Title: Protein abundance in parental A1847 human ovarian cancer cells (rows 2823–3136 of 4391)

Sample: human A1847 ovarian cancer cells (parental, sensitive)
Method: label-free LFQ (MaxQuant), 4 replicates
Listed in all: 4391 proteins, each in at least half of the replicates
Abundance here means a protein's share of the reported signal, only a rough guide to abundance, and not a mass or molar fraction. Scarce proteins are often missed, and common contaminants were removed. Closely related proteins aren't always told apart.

GTF3C3 – General transcription factor 3C polypeptide 3 — 18 ppm
GTPBP10 – GTP-binding protein 10 — 18 ppm
POLR2D – DNA-directed RNA polymerase II subunit RPB4 — 18 ppm
UBE2J1 – Ubiquitin-conjugating enzyme E2 J1 — 18 ppm
HSBP1 – Heat shock factor-binding protein 1 — 18 ppm
NDUFAF3 – NADH dehydrogenase [ubiquinone] 1 alpha subcomplex assembly factor 3 — 18 ppm
POFUT1 – GDP-fucose protein O-fucosyltransferase 1 — 18 ppm
VTI1B – Vesicle transport through interaction with t-SNAREs homolog 1B — 18 ppm
RAD18 – E3 ubiquitin-protein ligase RAD18 — 18 ppm
TBCD – Tubulin-specific chaperone D — 18 ppm
AURKA – Aurora kinase A — 18 ppm
PARN – Poly(A)-specific ribonuclease PARN — 18 ppm
TPMT – Thiopurine S-methyltransferase — 18 ppm
GLRX – Glutaredoxin-1 — 18 ppm
PPP4R3A – Serine/threonine-protein phosphatase 4 regulatory subunit 3A — 18 ppm
ECSIT – Evolutionarily conserved signaling intermediate in Toll pathway, mitochondrial — 18 ppm
DDX51 – ATP-dependent RNA helicase DDX51 — 18 ppm
NME4 – Nucleoside diphosphate kinase, mitochondrial — 18 ppm
TIMM17A – Mitochondrial import inner membrane translocase subunit Tim17-A — 18 ppm
BUB1 – Mitotic checkpoint serine/threonine-protein kinase BUB1 — 18 ppm
GPRIN1 – G protein-regulated inducer of neurite outgrowth 1 — 18 ppm
PRKCD – Protein kinase C delta type — 18 ppm
DOCK9 – Dedicator of cytokinesis protein 9 — 18 ppm
DCAF13 – DDB1- and CUL4-associated factor 13 — 18 ppm, found in 3 of 4
NDUFA12 – NADH dehydrogenase [ubiquinone] 1 alpha subcomplex subunit 12 — 18 ppm
EDC3 – Enhancer of mRNA-decapping protein 3 — 18 ppm
CCDC22 – Coiled-coil domain-containing protein 22 — 18 ppm
AGO2 – Protein argonaute-2 — 18 ppm
NDUFS5 – NADH dehydrogenase [ubiquinone] iron-sulfur protein 5 — 18 ppm
SLC20A2 – Sodium-dependent phosphate transporter 2 — 18 ppm
MRPL16 – Large ribosomal subunit protein uL16m — 18 ppm
ATP6V1F – V-type proton ATPase subunit F — 18 ppm
MIER1 – Mesoderm induction early response protein 1 — 18 ppm
MIEN1 – Migration and invasion enhancer 1 — 17 ppm
DLGAP4 – Disks large-associated protein 4 — 17 ppm
TRIR – Telomerase RNA component interacting RNase — 17 ppm
MYD88 – Myeloid differentiation primary response protein MyD88 — 17 ppm
MAN2A1 – Alpha-mannosidase 2 — 17 ppm
HTT – Huntingtin — 17 ppm
NMI – N-myc-interactor — 17 ppm
ATG4B – Cysteine protease ATG4B — 17 ppm
PRKCA – Protein kinase C alpha type — 17 ppm
SNAPIN – SNARE-associated protein Snapin — 17 ppm
RFX5 – DNA-binding protein RFX5 — 17 ppm
OCRL – Inositol polyphosphate 5-phosphatase OCRL — 17 ppm
MPG – DNA-3-methyladenine glycosylase — 17 ppm
INTS6 – Integrator complex subunit 6 — 17 ppm
BAG4 – BAG family molecular chaperone regulator 4 — 17 ppm
NUDT15 – Nucleotide triphosphate diphosphatase NUDT15 — 17 ppm
ERCC2 – General transcription and DNA repair factor IIH helicase subunit XPD — 17 ppm
CNOT8 – CCR4-NOT transcription complex subunit 8 — 17 ppm
POLR2L – DNA-directed RNA polymerases I, II, and III subunit RPABC5 — 17 ppm
CNTNAP1 – Contactin-associated protein 1 — 17 ppm
TRIP11 – Thyroid receptor-interacting protein 11 — 17 ppm
KCTD12 – BTB/POZ domain-containing protein KCTD12 — 17 ppm
TRRAP – Transformation/transcription domain-associated protein — 17 ppm
NADK2 – NAD kinase 2, mitochondrial — 17 ppm
RPS6KA1 – Ribosomal protein S6 kinase alpha-1 — 17 ppm
ARAP1 – Arf-GAP with Rho-GAP domain, ANK repeat and PH domain-containing protein 1 — 17 ppm
NCS1 – Neuronal calcium sensor 1 — 17 ppm
LNPK – Endoplasmic reticulum junction formation protein lunapark — 17 ppm
NUCB2 – Nucleobindin-2 — 17 ppm
HMMR – Hyaluronan mediated motility receptor — 17 ppm
GON7 – EKC/KEOPS complex subunit GON7 — 17 ppm
SLC25A12 – Electrogenic aspartate/glutamate antiporter SLC25A12, mitochondrial — 17 ppm
AFG2B – ATPase family gene 2 protein homolog B — 17 ppm
SCARB1 – Scavenger receptor class B member 1 — 17 ppm
TRAF2 – TNF receptor-associated factor 2 — 17 ppm
SH3BP1/BARGIN – SH3 domain-binding protein 1 — 17 ppm
GCA – Grancalcin — 17 ppm
CHMP4A – Charged multivesicular body protein 4a — 17 ppm
DAPK3 – Death-associated protein kinase 3 — 17 ppm
ZHX1 – Zinc fingers and homeoboxes protein 1 — 17 ppm
RASA1 – Ras GTPase-activating protein 1 — 16 ppm
LTV1 – Protein LTV1 homolog — 16 ppm
MKRN2 – E3 ubiquitin-protein ligase makorin-2 — 16 ppm
PHAX – Phosphorylated adapter RNA export protein — 16 ppm
NDUFA3 – NADH dehydrogenase [ubiquinone] 1 alpha subcomplex subunit 3 — 16 ppm
CHURC1 – Protein Churchill — 16 ppm
WDR41 – WD repeat-containing protein 41 — 16 ppm
VPS11 – Vacuolar protein sorting-associated protein 11 homolog — 16 ppm
OGFR – Opioid growth factor receptor — 16 ppm
POM121C/POM121 – Nuclear envelope pore membrane protein POM 121C — 16 ppm
DYNC2H1 – Cytoplasmic dynein 2 heavy chain 1 — 16 ppm
COIL – Coilin — 16 ppm
YRDC – Threonylcarbamoyl-AMP synthase — 16 ppm
WDR70 – WD repeat-containing protein 70 — 16 ppm
KNTC1 – Kinetochore-associated protein 1 — 16 ppm
BCKDHA – 2-oxoisovalerate dehydrogenase subunit alpha, mitochondrial — 16 ppm
IFI35 – Interferon-induced 35 kDa protein — 16 ppm
CAPN6 – Calpain-6 — 16 ppm
PRCP – Lysosomal Pro-X carboxypeptidase — 16 ppm
NUDT16L1 – Tudor-interacting repair regulator protein — 16 ppm
KIF3A – Kinesin-like protein KIF3A — 16 ppm
RRP7A – Ribosomal RNA-processing protein 7 homolog A — 16 ppm
DPH2 – 2-(3-amino-3-carboxypropyl)histidine synthase subunit 2 — 16 ppm
TFIP11 – Tuftelin-interacting protein 11 — 16 ppm
LSR – Lipolysis-stimulated lipoprotein receptor — 16 ppm
POLR1G – DNA-directed RNA polymerase I subunit RPA34 — 16 ppm
ARMC8 – Armadillo repeat-containing protein 8 — 16 ppm
CDK5RAP3 – CDK5 regulatory subunit-associated protein 3 — 16 ppm
SAR1B – Small COPII coat GTPase SAR1B — 16 ppm
LAMTOR2 – Ragulator complex protein LAMTOR2 — 16 ppm
POLR1B – DNA-directed RNA polymerase I subunit RPA2 — 16 ppm
DCPS – m7GpppX diphosphatase — 16 ppm
POLE4 – DNA polymerase epsilon subunit 4 — 16 ppm
ATP2B1 – Plasma membrane calcium-transporting ATPase 1 — 16 ppm
FAHD2A – Oxaloacetate tautomerase FAHD2A, mitochondrial — 16 ppm
MFN2 – Mitofusin-2 — 16 ppm
PTS – 6-pyruvoyl tetrahydrobiopterin synthase — 16 ppm
GABPA – GA-binding protein alpha chain — 16 ppm
LSG1 – Large subunit GTPase 1 homolog — 16 ppm
RUFY1 – RUN and FYVE domain-containing protein 1 — 16 ppm
TRMT61A – tRNA (adenine(58)-N(1))-methyltransferase catalytic subunit TRMT61A — 16 ppm
AMFR – E3 ubiquitin-protein ligase AMFR — 16 ppm
RAB21 – Ras-related protein Rab-21 — 16 ppm
ASPSCR1 – Tether containing UBX domain for GLUT4 — 16 ppm, found in 3 of 4
TP53RK – EKC/KEOPS complex subunit TP53RK — 16 ppm
ATG2A – Autophagy-related protein 2 homolog A — 16 ppm
SNX12 – Sorting nexin-12 — 16 ppm
LACTB – Serine beta-lactamase-like protein LACTB, mitochondrial — 16 ppm
ERAL1 – GTPase Era, mitochondrial — 16 ppm
MOCS2 – Molybdopterin synthase catalytic subunit — 16 ppm
NOP9 – Nucleolar protein 9 — 16 ppm
ELOVL1 – Very long chain fatty acid elongase 1 — 16 ppm
GNAI1 – Guanine nucleotide-binding protein G(i) subunit alpha-1 — 16 ppm
CPNE2 – Copine-2 — 16 ppm
PNPLA6 – Patatin-like phospholipase domain-containing protein 6 — 16 ppm
NUDT16 – U8 snoRNA-decapping enzyme — 16 ppm
VPS13C – Intermembrane lipid transfer protein VPS13C — 16 ppm
DIDO1 – Death-inducer obliterator 1 — 16 ppm
RBM19 – Probable RNA-binding protein 19 — 15 ppm
WAPL – Wings apart-like protein homolog — 15 ppm
SLAIN2 – SLAIN motif-containing protein 2 — 15 ppm
CAMK2D – Calcium/calmodulin-dependent protein kinase type II subunit delta — 15 ppm
MRPS26 – Small ribosomal subunit protein mS26 — 15 ppm
CDC26 – Anaphase-promoting complex subunit CDC26 — 15 ppm
MCAT – Malonyl-CoA-acyl carrier protein transacylase, mitochondrial — 15 ppm
CPS1 – Carbamoyl-phosphate synthase [ammonia], mitochondrial — 15 ppm
ALDH5A1 – Succinate-semialdehyde dehydrogenase, mitochondrial — 15 ppm
MAP3K20 – Mitogen-activated protein kinase kinase kinase 20 — 15 ppm
GYG1 – Glycogenin-1 — 15 ppm
MRPL24 – Large ribosomal subunit protein uL24m — 15 ppm
UBL5 – Ubiquitin-like protein 5 — 15 ppm, found in 3 of 4
PPWD1 – Peptidylprolyl isomerase domain and WD repeat-containing protein 1 — 15 ppm
MRPS16 – Small ribosomal subunit protein bS16m — 15 ppm
MRRF – Ribosome-recycling factor, mitochondrial — 15 ppm
RIDA – 2-iminobutanoate/2-iminopropanoate deaminase — 15 ppm
AACS – Acetoacetyl-CoA synthetase — 15 ppm
ZWINT – Outer kinetochore KNL1 complex subunit ZWINT — 15 ppm
CASP6 – Caspase-6 — 15 ppm
MRC2 – C-type mannose receptor 2 — 15 ppm
BUD23 – 18S rRNA (guanine-N(7))-methyltransferase — 15 ppm
ORC3 – Origin recognition complex subunit 3 — 15 ppm
CMAS – N-acylneuraminate cytidylyltransferase — 15 ppm
RHOF – Rho-related GTP-binding protein RhoF — 15 ppm
CAVIN3 – Caveolae-associated protein 3 — 15 ppm
ETS1 – Protein C-ets-1 — 15 ppm
SLC25A10 – Mitochondrial dicarboxylate carrier — 15 ppm
KDM2A – Lysine-specific demethylase 2A — 15 ppm
PRKRA – Interferon-inducible double-stranded RNA-dependent protein kinase activator A — 15 ppm
RABEP1 – Rab GTPase-binding effector protein 1 — 15 ppm
MAN2B1 – Lysosomal alpha-mannosidase — 15 ppm
LYRM7 – Complex III assembly factor LYRM7 — 15 ppm
NCSTN – Nicastrin — 15 ppm
PEX19 – Peroxisomal biogenesis factor 19 — 15 ppm
GALE – UDP-glucose 4-epimerase — 15 ppm
UTP3 – Something about silencing protein 10 — 15 ppm
FBXO22 – F-box only protein 22 — 15 ppm
SMG9 – Nonsense-mediated mRNA decay factor SMG9 — 15 ppm
UBE4B – Ubiquitin conjugation factor E4 B — 15 ppm
ROCK1 – Rho-associated protein kinase 1 — 15 ppm
TRMT6 – tRNA (adenine(58)-N(1))-methyltransferase non-catalytic subunit TRM6 — 15 ppm
MVB12A – Multivesicular body subunit 12A — 15 ppm
MRFAP1/MRFAP1L1 – MORF4 family-associated protein 1 — 15 ppm
NT5DC1 – 5'-nucleotidase domain-containing protein 1 — 15 ppm
ZC3H11A – Zinc finger CCCH domain-containing protein 11A — 15 ppm
PRPF38B – Pre-mRNA-splicing factor 38B — 15 ppm
ANKRD27 – Ankyrin repeat domain-containing protein 27 — 15 ppm
LSM14B – Protein LSM14 homolog B — 15 ppm
CDKAL1 – Threonylcarbamoyladenosine tRNA methylthiotransferase — 15 ppm
HELLS – Lymphoid-specific helicase — 15 ppm
TRABD – TraB domain-containing protein — 15 ppm
ALG5 – Dolichyl-phosphate beta-glucosyltransferase — 15 ppm
PPP1R14A – Protein phosphatase 1 regulatory subunit 14A — 15 ppm
NFYB – Nuclear transcription factor Y subunit beta — 15 ppm
PPP4R2 – Serine/threonine-protein phosphatase 4 regulatory subunit 2 — 15 ppm
PPIL4 – Peptidyl-prolyl cis-trans isomerase-like 4 — 15 ppm
OSBPL8 – Oxysterol-binding protein-related protein 8 — 15 ppm
VPS53 – Vacuolar protein sorting-associated protein 53 homolog — 15 ppm
RNF6 – E3 ubiquitin-protein ligase RNF6 — 14 ppm
ENOPH1 – Enolase-phosphatase E1 — 14 ppm
BLMH – Bleomycin hydrolase — 14 ppm
MGMT – Methylated-DNA--protein-cysteine methyltransferase — 14 ppm
NDUFA2 – NADH dehydrogenase [ubiquinone] 1 alpha subcomplex subunit 2 — 14 ppm
FOXK1 – Forkhead box protein K1 — 14 ppm
L3HYPDH – Trans-3-hydroxy-L-proline dehydratase — 14 ppm
ARRB1 – Beta-arrestin-1 — 14 ppm
UBR1 – E3 ubiquitin-protein ligase UBR1 — 14 ppm
RAP2C – Ras-related protein Rap-2c — 14 ppm
PIP5K1A – Phosphatidylinositol 4-phosphate 5-kinase type-1 alpha — 14 ppm
SUPT4H1 – Transcription elongation factor SPT4 — 14 ppm
APP – Amyloid-beta precursor protein — 14 ppm
MBD3 – Methyl-CpG-binding domain protein 3 — 14 ppm
CTTNBP2NL – CTTNBP2 N-terminal-like protein — 14 ppm
TIMM8B – Mitochondrial import inner membrane translocase subunit Tim8 B — 14 ppm
SRGAP1/SRGAP2 – SLIT-ROBO Rho GTPase-activating protein 1 — 14 ppm
SLX9 – Ribosome biogenesis protein SLX9 homolog — 14 ppm
STAB1 – Stabilin-1 — 14 ppm
CASP8 – Caspase-8 — 14 ppm
RAB12 – Ras-related protein Rab-12 — 14 ppm
MRPS14 – Small ribosomal subunit protein uS14m — 14 ppm
CSTF1 – Cleavage stimulation factor subunit 1 — 14 ppm
PHF6 – PHD finger protein 6 — 14 ppm
CHRAC1 – Chromatin accessibility complex protein 1 — 14 ppm
COG2 – Conserved oligomeric Golgi complex subunit 2 — 14 ppm
ISOC2 – Isochorismatase domain-containing protein 2 — 14 ppm
VPS51 – Vacuolar protein sorting-associated protein 51 homolog — 14 ppm
CARMIL1 – F-actin-uncapping protein LRRC16A — 14 ppm
DPYSL2 – Dihydropyrimidinase-related protein 2 — 14 ppm
TMED2 – Transmembrane emp24 domain-containing protein 2 — 14 ppm
SLU7 – Pre-mRNA-splicing factor SLU7 — 14 ppm
RAB4A – Ras-related protein Rab-4A — 14 ppm
SDE2 – Splicing regulator SDE2 — 14 ppm
PIH1D1 – PIH1 domain-containing protein 1 — 14 ppm
RIF1 – Telomere-associated protein RIF1 — 14 ppm
CCDC93 – Coiled-coil domain-containing protein 93 — 14 ppm
USP8 – Ubiquitin carboxyl-terminal hydrolase 8 — 14 ppm
PRR11 – Proline-rich protein 11 — 14 ppm
LRRFIP2 – Leucine-rich repeat flightless-interacting protein 2 — 14 ppm
UFC1 – Ubiquitin-fold modifier-conjugating enzyme 1 — 14 ppm
ARMCX3 – Armadillo repeat-containing X-linked protein 3 — 14 ppm
HPDL – 4-hydroxyphenylpyruvate dioxygenase-like protein — 14 ppm
PEF1 – Peflin — 14 ppm
FASTKD2 – FAST kinase domain-containing protein 2, mitochondrial — 14 ppm
DNAJB12 – DnaJ homolog subfamily B member 12 — 14 ppm
RIPK1 – Receptor-interacting serine/threonine-protein kinase 1 — 14 ppm
UBE2R2 – Ubiquitin-conjugating enzyme E2 R2 — 14 ppm
CRLF3 – Cytokine receptor-like factor 3 — 14 ppm
ELP2 – Elongator complex protein 2 — 14 ppm
LRRC57 – Leucine-rich repeat-containing protein 57 — 14 ppm
ATAD1 – Outer mitochondrial transmembrane helix translocase — 14 ppm
PPM1F – Protein phosphatase 1F — 14 ppm
STX8 – Syntaxin-8 — 14 ppm
AURKB – Aurora kinase B — 14 ppm
NIBAN1 – Protein Niban 1 — 14 ppm
RABIF – Guanine nucleotide exchange factor MSS4 — 14 ppm
ARFIP2 – Arfaptin-2 — 14 ppm
ZFYVE19 – Abscission/NoCut checkpoint regulator — 14 ppm
PARP4 – Protein mono-ADP-ribosyltransferase PARP4 — 14 ppm
GID8 – Glucose-induced degradation protein 8 homolog — 14 ppm
MAPK3 – Mitogen-activated protein kinase 3 — 14 ppm
ASF1A – Histone chaperone ASF1A — 14 ppm
MPZL1 – Myelin protein zero-like protein 1 — 14 ppm
DEGS1 – Sphingolipid delta(4)-desaturase DES1 — 14 ppm
LRRC42 – Leucine-rich repeat-containing protein 42 — 14 ppm
VPS37B – Vacuolar protein sorting-associated protein 37B — 14 ppm
SYNGR2 – Synaptogyrin-2 — 14 ppm
PRMT3 – Protein arginine N-methyltransferase 3 — 14 ppm
ADGRL2 – Adhesion G protein-coupled receptor L2 — 14 ppm
EXOC5 – Exocyst complex component 5 — 14 ppm
SNUPN – Snurportin-1 — 14 ppm
GSK3A – Glycogen synthase kinase-3 alpha — 14 ppm
STBD1 – Starch-binding domain-containing protein 1 — 14 ppm
EP400 – E1A-binding protein p400 — 14 ppm
NEK9 – Serine/threonine-protein kinase Nek9 — 14 ppm
FKBP9 – Peptidyl-prolyl cis-trans isomerase FKBP9 — 13 ppm
YTHDC1 – YTH domain-containing protein 1 — 13 ppm
DDX19A – ATP-dependent RNA helicase DDX19A — 13 ppm
POLA1 – DNA polymerase alpha catalytic subunit — 13 ppm
FAM76B/FAM76A – Protein FAM76B — 13 ppm
FXN – Frataxin, mitochondrial — 13 ppm
EGLN1 – Egl nine homolog 1 — 13 ppm, found in 3 of 4
CGAS – Cyclic GMP-AMP synthase — 13 ppm
COASY – Bifunctional coenzyme A synthase — 13 ppm
NIPBL – Nipped-B-like protein — 13 ppm
SLTM – SAFB-like transcription modulator — 13 ppm
STRIP1 – Striatin-interacting protein 1 — 13 ppm
VPS16 – Vacuolar protein sorting-associated protein 16 homolog — 13 ppm
CHMP1A – Charged multivesicular body protein 1a — 13 ppm
EIPR1 – EARP and GARP complex-interacting protein 1 — 13 ppm
RRAS – Ras-related protein R-Ras — 13 ppm
GTF2E1 – General transcription factor IIE subunit 1 — 13 ppm
PDIA5 – Protein disulfide-isomerase A5 — 13 ppm
DUS2 – tRNA-dihydrouridine(20) synthase [NAD(P)+]-like — 13 ppm
ANXA8 – Annexin A8 — 13 ppm
GNE – Bifunctional UDP-N-acetylglucosamine 2-epimerase/N-acetylmannosamine kinase — 13 ppm
NDUFA5 – NADH dehydrogenase [ubiquinone] 1 alpha subcomplex subunit 5 — 13 ppm
SRC – Proto-oncogene tyrosine-protein kinase Src — 13 ppm
CDCA8 – Borealin — 13 ppm
TTC9C – Tetratricopeptide repeat protein 9C — 13 ppm
MATN2 – Matrilin-2 — 13 ppm
NR2F2/NR2F1 – COUP transcription factor 2 — 13 ppm
ZNF281 – Zinc finger protein 281 — 13 ppm
IRAK1 – Interleukin-1 receptor-associated kinase 1 — 13 ppm
PUS7 – Pseudouridylate synthase 7 homolog — 13 ppm
FAHD1 – Oxaloacetate tautomerase FAHD1, mitochondrial — 13 ppm
PAK1 – Serine/threonine-protein kinase PAK 1 — 13 ppm
AGAP3 – Arf-GAP with GTPase, ANK repeat and PH domain-containing protein 3 — 13 ppm
KAT7 – Histone acetyltransferase KAT7 — 13 ppm
PRRC2B – Protein PRRC2B — 13 ppm
PDCD2 – Programmed cell death protein 2 — 13 ppm
NT5C3A – Cytosolic 5'-nucleotidase 3A — 13 ppm
GMDS – GDP-mannose 4,6 dehydratase — 13 ppm, found in 3 of 4
ECT2 – Protein ECT2 — 13 ppm
RAF1 – RAF proto-oncogene serine/threonine-protein kinase — 13 ppm
SLC12A2 – Solute carrier family 12 member 2 — 13 ppm
MSI2 – RNA-binding protein Musashi homolog 2 — 13 ppm
SSU72 – RNA polymerase II subunit A C-terminal domain phosphatase SSU72 — 13 ppm
ALG1 – Chitobiosyldiphosphodolichol beta-mannosyltransferase — 13 ppm
DDX55 – ATP-dependent RNA helicase DDX55 — 13 ppm
NDUFS7 – NADH dehydrogenase [ubiquinone] iron-sulfur protein 7, mitochondrial — 13 ppm, found in 3 of 4
CCDC9 – Coiled-coil domain-containing protein 9 — 13 ppm, found in 3 of 4
MECP2 – Methyl-CpG-binding protein 2 — 13 ppm, found in 3 of 4